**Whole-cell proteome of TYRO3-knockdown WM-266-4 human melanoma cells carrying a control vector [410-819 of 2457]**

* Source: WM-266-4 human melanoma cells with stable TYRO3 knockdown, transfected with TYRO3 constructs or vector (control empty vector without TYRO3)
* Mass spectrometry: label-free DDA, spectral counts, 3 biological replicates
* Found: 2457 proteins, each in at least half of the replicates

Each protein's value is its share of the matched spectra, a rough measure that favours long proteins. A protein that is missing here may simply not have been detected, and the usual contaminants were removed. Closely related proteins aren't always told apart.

* PSMC3  0.059%
* ACTR2  0.059%
* EIF3I  0.059%
* H2AZ1  0.059%
* RPS25  0.059%
* UBE2L3  0.059%
* PEBP1  0.059%
* FBL  0.059%
* ATXN2L  0.059%
* PLIN3  0.059%
* TRA2B  0.058%
* UBE2V2  0.058%
* RPL34  0.058%
* TRAP1  0.058%
* SUB1  0.058%
* APEX1  0.058%
* HDGF  0.058%
* ATP2A2  0.058%
* KARS1  0.058%
* RSL1D1  0.058%
* MTPN  0.058%
* SLC25A6  0.057%
* RPS21  0.057%
* BCLAF1  0.057%
* CSPG4  0.057%
* YARS1  0.057%
* ACIN1  0.056%
* SET  0.056%
* CDC37  0.056%
* CAPZA1  0.056%
* S100A10  0.055%
* NUDC  0.055%
* CHD4  0.055%
* PSMD13  0.055%
* USP14  0.055%
* HSD17B10  0.055%
* TES  0.054%
* MAP1B  0.054%
* NASP  0.054%
* RPL29  0.054%
* MYO1C  0.054%
* TOP2A  0.054%
* SNRPD3  0.053%
* PRDX3  0.053%
* PSMA5  0.053%
* PSMD2  0.053%
* NME1  0.053%
* COTL1  0.053%
* SF3B1  0.053%
* PAK2  0.052%
* PABPC4  0.052%
* NQO1  0.052%
* PDLIM5  0.052%
* SSBP1  0.052%
* TOP1  0.052%
* COX5B  0.052%
* NOLC1  0.052%
* ACAT1  0.052%
* AHSA1  0.052%
* RPS24  0.052%
* ADSS2  0.052%
* TOR1AIP1  0.052%
* TFRC  0.052%
* LONP1  0.052%
* SMS  0.052%
* EIF3L  0.051%
* KTN1  0.051%
* ATP6V1A  0.051%
* GLO1  0.051%
* ARCN1  0.051%
* RPL35  0.051%
* DNAJB1  0.051%
* NOP2  0.05%
* CORO1B  0.05%
* UBE2N  0.05%
* S100A4  0.05%
* EIF3F  0.05%
* PSPC1  0.05%
* ARHGEF2  0.05%
* USP5  0.05%
* RAD23B  0.05%
* MAPRE1  0.049%
* FTSJ3  0.049%
* GSPT1  0.049%
* OLA1  0.049%
* ELAC2  0.049%
* PSMB7  0.049%
* ACAT2  0.049%
* DDX18  0.049%
* CNP  0.049%
* TPM3  0.048%
* CHORDC1  0.048%
* HMGA1  0.048%
* EIF4G2  0.048%
* TXNL1  0.048%
* IARS1  0.048%
* COPG1  0.048%
* MDC1  0.048%
* CSRP1  0.048%
* HNRNPA0  0.047%
* RPS15  0.047%
* SF3B3  0.047%
* RPS28  0.047%
* PGM1  0.047%
* MYL12A  0.047%
* TCEA1  0.047%
* ELAVL1  0.047%
* PTGES3  0.047%
* RCC2  0.047%
* PSMB5  0.046%
* RPL36  0.046%
* EIF5B  0.046%
* CSDE1  0.046%
* CARS1  0.046%
* NPEPPS  0.046%
* NAA15  0.046%
* RPL38  0.046%
* HMGB2  0.046%
* HNRNPAB  0.046%
* LAMC1  0.046%
* PSME3  0.046%
* COX5A  0.046%
* ELOC  0.045%
* ACOT7  0.045%
* PSMC4  0.045%
* NOP58  0.045%
* NOP56  0.045%
* RUVBL2  0.045%
* PACSIN2  0.045%
* ANLN  0.045%
* UPF1  0.044%
* DLST  0.044%
* CTTN  0.044%
* TMSB10  0.044%
* SAE1  0.044%
* HK1  0.044%
* TGM2  0.044%
* PRRC2C  0.044%
* LRRFIP1  0.044%
* RPS26  0.044%
* TSR1  0.044%
* EWSR1  0.044%
* TPD52  0.043%
* RPL31  0.043%
* GMPS  0.043%
* EIF3H  0.043%
* PCMT1  0.043%
* CALD1  0.043%
* ARHGDIA  0.043%
* RAB7A  0.043%
* ACO2  0.043%
* AKR1B1  0.042%
* ZC3HAV1  0.042%
* FKBP1A  0.042%
* TMPO  0.042%
* BOLA2  0.042%
* GFPT1  0.042%
* DDT  0.042%
* RALY  0.042%
* PAFAH1B2  0.042%
* STMN1  0.042%
* HSD17B4  0.042%
* STOML2  0.041%
* PDCD6IP  0.041%
* GNB1  0.041%
* DARS1  0.041%
* AK2  0.041%
* DDX39A  0.041%
* BAG6  0.041%
* RBBP4  0.041%
* RBM39  0.041%
* CTPS1  0.041%
* BAG2  0.041%
* PSMD3  0.041%
* YWHAG  0.041%
* SNU13  0.04%
* PSMA3  0.04%
* AIMP1  0.04%
* RBM14  0.04%
* RCC1  0.04%
* OTUB1  0.04%
* CRKL  0.04%
* MAT2A  0.04%
* UBE2V1  0.04%
* DEK  0.04%
* PSMD12  0.04%
* TOMM70  0.04%
* EIF4H  0.04%
* MARCKS  0.04%
* SMARCA5  0.039%
* RTCB  0.039%
* TSPY4/TSPY1  0.039%
* HEXB  0.039%
* PSMD1  0.039%
* PPP1R18  0.039%
* ACTG1  0.039%
* SRP72  0.039%
* FXR1  0.039%
* MAPK1  0.039%
* CS  0.039%
* TBCB  0.039%
* COPB2  0.039%
* MCM5  0.039%
* VASP  0.039%
* PPIF  0.038%
* ATOX1  0.038%
* PSMA4  0.038%
* ADAR  0.038%
* KHDRBS1  0.038%
* EIF3M  0.038%
* CBR1  0.038%
* SAFB  0.038%
* RANBP2  0.038%
* VAPA  0.038%
* SLIRP  0.038%
* ANP32B  0.038%
* IGF2BP2  0.038%
* UBQLN1  0.038%
* MAP2K2  0.037%
* PSMB2  0.037%
* SF1  0.037%
* ADH5  0.037%
* DUT  0.037%
* HLA-A  0.037%
* SNRPB/SNRPN  0.037%
* DSTN  0.037%
* HMGA2  0.037%
* DLAT  0.037%
* S100A6  0.037%
* GALE  0.037%
* PSMD4  0.037%
* RECQL  0.036%
* CLUH  0.036%
* ATP5PD  0.036%
* BUB3  0.036%
* ALYREF  0.036%
* ANXA7  0.036%
* ETF1  0.036%
* UGP2  0.036%
* RPL36A  0.036%
* TUBB2A  0.036%
* TARDBP  0.036%
* BRIX1  0.036%
* PRPF6  0.036%
* EIF2S2  0.036%
* RTN4  0.036%
* SCRN1  0.036%
* SMC3  0.036%
* ANXA11  0.036%
* MYDGF  0.036%
* RPS27  0.035%
* PSMD14  0.035%
* GCN1  0.035%
* ABCF2  0.035%
* HMGN2  0.035%
* JPT1  0.035%
* FARSB  0.035%
* EIF2A  0.035%
* ARHGDIB  0.035%
* NAPA  0.035%
* ASNS  0.035%
* MARCKSL1  0.034%
* PRDX5  0.034%
* SEC61B  0.034%
* ATP5PB  0.034%
* NUDT5  0.034%
* PSPH  0.034%
* TRIP6  0.034%
* SNRPA  0.034%
* TUBB6  0.034%
* DDX46  0.034%
* NACA  0.034%
* NAA10  0.034%
* ACP1  0.034%
* GLS  0.034%
* PDAP1  0.034%
* METAP2  0.033%
* IMPA1  0.033%
* TRIM25  0.033%
* CCDC47  0.033%
* TPD52L2  0.033%
* PRDX4  0.033%
* IPO5  0.033%
* SNRPD1  0.033%
* DDX1  0.033%
* GTPBP4  0.033%
* FKBP3  0.033%
* NANS  0.033%
* PSMB1  0.033%
* PRMT1  0.033%, found in 2 of 3
* EPB41L3  0.033%
* PSMC1  0.033%
* PSMB4  0.033%
* GRSF1  0.033%
* PAFAH1B3  0.032%
* SRSF2  0.032%
* CDK2  0.032%
* NUP93  0.032%
* LAMB1  0.032%
* EIF3J  0.032%
* ATAD3A  0.032%
* TCOF1  0.032%
* EIF1  0.032%
* SRP54  0.032%
* HARS1  0.032%
* ABCE1  0.032%
* IDH2  0.032%
* H2BC18  0.032%
* CSNK2B  0.032%
* LGALS3  0.032%
* NUP153  0.032%
* SGTA  0.032%
* DDX42  0.032%
* CTNNB1  0.032%
* DNAJB11  0.032%
* HPRT1  0.032%
* ARPC3  0.032%
* G3BP2  0.031%
* NUCKS1  0.031%
* CTSC  0.031%
* NUMA1  0.031%
* CNBP  0.031%
* CTNND1  0.031%
* COPE  0.031%
* HTRA1  0.031%
* OGDH  0.031%
* SRSF7  0.031%
* CEP170  0.031%
* EIF3G  0.031%
* ARPC4  0.031%
* RHOA  0.031%
* PDLIM1  0.031%
* EBNA1BP2  0.031%
* ACADM  0.031%
* DYNLL1  0.03%
* PDCD11  0.03%
* COX4I1  0.03%
* ASPH  0.03%
* NSFL1C  0.03%
* TOMM40  0.03%
* TMED10  0.03%
* JPT2  0.03%
* HEXIM1  0.03%
* DNM1L  0.03%
* ACADVL  0.03%
* IGF2BP3  0.03%
* PURB  0.03%
* DDB1  0.03%
* RRS1  0.03%
* XRN2  0.03%
* EIF3E  0.03%
* PRKAR1A  0.03%
* ETFA  0.03%
* DNAJA2  0.03%
* SEC22B  0.03%
* TOMM22  0.03%
* SNRPF  0.03%
* BCAP31  0.029%
* DYNC1I2  0.029%
* GGCT  0.029%
* SRP9  0.029%
* RPA1  0.029%
* MTHFD2  0.029%
* RPL37A  0.029%
* GTF2I  0.029%
* FKBP10  0.029%
* RDX  0.029%
* AIFM1  0.029%
* SRSF6  0.029%
* SARNP  0.029%
* CPNE3  0.029%
* RNPEP  0.029%
* CNN2  0.029%
* YBX3  0.029%
* ATP5F1C  0.029%
* NEDD8  0.029%
* RAB1A  0.029%
* CLTA  0.029%
* EEF1E1  0.029%
* SRRT  0.028%
* GLRX3  0.028%
* SEC31A  0.028%
* PSMB6  0.028%
* CMPK1  0.028%
* MPST  0.028%
* ARPC2  0.028%
* COX6C  0.028%
* SART3  0.028%
* CNPY2  0.028%
* SNX3  0.028%
* MRPL12  0.028%
* BZW2  0.028%
* FDPS  0.028%
* PSME2  0.028%
* SRP68  0.028%
* XPO1  0.028%
* AGPS  0.028%
* PITPNB  0.028%
* YWHAH  0.028%
* FUBP3  0.028%
* NUP50  0.028%
* SSR4  0.027%
* GRPEL1  0.027%
* SUPT5H  0.027%
* RBM3  0.027%
* UGGT1  0.027%
* RCN1  0.027%
* ALDH18A1  0.027%
* ANP32A  0.027%
* SHMT1  0.027%